Human EA.hy926 endothelial cells treated with the hydrogen sulfide donor NaHS versus vehicle

Sodium hydrosulfide (NaHS) releases hydrogen sulfide (H₂S), an endogenous gasotransmitter that signals partly by modifying cysteine residues on proteins. EA.hy926 endothelial hybrid cells were exposed to 60 μM NaHS or vehicle for 24 hours, and whole-cell lysates were compared. The work was part of a study on how H₂S influences HDAC6-dependent protein deacetylation and endothelial function.

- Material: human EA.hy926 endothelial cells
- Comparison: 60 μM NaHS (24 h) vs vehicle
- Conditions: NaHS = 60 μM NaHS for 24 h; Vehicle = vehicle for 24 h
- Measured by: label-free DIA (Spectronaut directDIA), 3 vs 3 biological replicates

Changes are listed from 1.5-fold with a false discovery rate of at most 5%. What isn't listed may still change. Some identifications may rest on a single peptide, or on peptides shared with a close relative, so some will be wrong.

Of 8944 proteins compared, none was higher and 1 lower in “NaHS” than in “Vehicle”.

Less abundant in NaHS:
- NDUFA4 Cytochrome c oxidase subunit NDUFA4 [O00483]	2.9×, 3/3 agree

Few proteins passed the strict test for change. Among them, NDUFA4, a subunit of cytochrome c oxidase (mitochondrial complex IV), fell about 2.9-fold. This is notable because sulfide is a classic inhibitor of that enzyme at higher concentrations.